== PEX7 Peroxisomal targeting signal 2 receptor, Homo sapiens [O00628] ==

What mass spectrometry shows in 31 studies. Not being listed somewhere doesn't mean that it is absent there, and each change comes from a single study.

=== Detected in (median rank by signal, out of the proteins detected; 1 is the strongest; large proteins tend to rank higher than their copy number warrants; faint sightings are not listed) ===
- mammary xenograft tumor (Homo sapiens with Mus musculus) [no. 3800 of 8100 (1 study)]
- K562 cells [no. 3600 of 6600 (2 studies, 3200 to 4100)]
- HEK293 cells [no. 4400 of 6800 (2 studies, 4100 to 4700)]
- induced pluripotent stem cells [no. 4800 of 7900 (1 study)]
- HEK293T cells [no. 5400 of 9600 (3 studies, 3600 to 6200)]
- hESC-derived organoids [no. 4800 of 7200 (1 study)]
- Jurkat cells [no. 4900 of 7300 (2 studies, 3800 to 5900)]
- Flp-In 293 cells [no. 5000 of 7700 (1 study)]
- iPSC-derived dopaminergic neurons [no. 5500 of 8800 (1 study)]
- OPM-2 cells [no. 5300 of 8100 (1 study)]
- SW1463 cells [no. 5600 of 8600 (1 study)]
- prostate cancer cells [no. 6200 of 9600 (1 study)]
- MDA-MB-468 cells [no. 6700 of 11000 (1 study)]

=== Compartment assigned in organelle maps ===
- cytosol, including cytoskeleton [HCC827 cells, U251 cells]
- cytosol [HEK293 cells, SGBS preadipocytes]

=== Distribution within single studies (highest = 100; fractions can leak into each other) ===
- COG-LL-394h cells 100, A3 cells 66, MOLT-4 cells 59, DND-41 cells 58, down to MHH-CALL-3 cells 37

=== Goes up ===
- chronic heat stress 39 °C for 4 days vs 37 °C, wild type [human HEK293T cells]: 1.7x (n=3)
- chronic heat stress 39 °C for 4 days vs 37 °C, Hsp90α knockout [human HEK293T cells]: 1.5x (n=3)
- chronic heat stress 39 °C for 4 days vs 37 °C, Hsp90β knockout [human HEK293T cells]: 2.9x (n=3)
- day 10 of neuronal differentiation vs undifferentiated iPSCs [human KOLF2.1J iPSCs differentiated into neurons in culture]: 1.8x (n=5)
- long-term estrogen-deprived (LTED) vs parental, both serum-starved and unstimulated [human MCF7 breast cancer cells]: 2.1x (n=3)
- long-term estrogen-deprived (LTED) cells in their own estrogen-free medium vs parental cells in normal medium [human MCF7 breast cancer cells]: 2.3x (n=3)
- long-term estrogen deprivation vs parental regular medium [human MCF7 breast cancer cells]: 2.1x (n=3)
- day 18 vs day 0 of neuronal induction, 3D culture [human ReNcell neural stem cells differentiated into neurons]: 1.6x (n=2)
- 10 µM TBBPS vs DMSO (8 days) [in vitro differentiated human SGBS adipocytes]: 1.5x (n=4)
- 10 µM TCBPA vs DMSO (8 days) [in vitro differentiated human SGBS adipocytes]: 1.5x (n=4)
- hypoxia vs normoxia, both at pH 6.4 [human SW1222 colorectal cancer cells]: 1.8x (n=3)

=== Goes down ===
- bleomycin (60 ug/mL, 72 h) vs DMSO control [human A549 lung adenocarcinoma cells]: 2.1x (n=5)
- CB039 (24 h) vs DMSO [human HCT-116 colon cancer cells]: 2.6x (n=4)
- MLN4924 (2 µM, 24 h) vs DMSO [human HEK293T cells]: 1.6x (n=3)
- compound T (48 h) vs DMSO [human LNCaP cells]: 2.7x (n=3)

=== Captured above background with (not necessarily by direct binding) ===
- UltraID-MALT1 wild type vs UltraID-P2A-MALT1 control [streptavidin pull-downs of biotin-labelled proteins from MALT1-knockout Jurkat cells reconstituted with UltraID constructs]: quantified only in UltraID-MALT1 wt (n=3)